ADAM17 (Disintegrin and metalloproteinase domain-containing protein 17) in Sus scrofa

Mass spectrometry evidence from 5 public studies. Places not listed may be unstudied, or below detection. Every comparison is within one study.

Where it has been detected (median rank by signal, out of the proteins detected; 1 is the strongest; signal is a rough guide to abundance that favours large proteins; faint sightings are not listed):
- anterior pituitary cells | #2100 of 6400 (1 study)
- granulosa cells | #1700 of 4300 (1 study)
- pancreatic ductal organoids | #2900 of 8300 (1 study)
- endometrium | #3100 of 5100 (1 study)
- pancreas | #4200 of 6900 (1 study)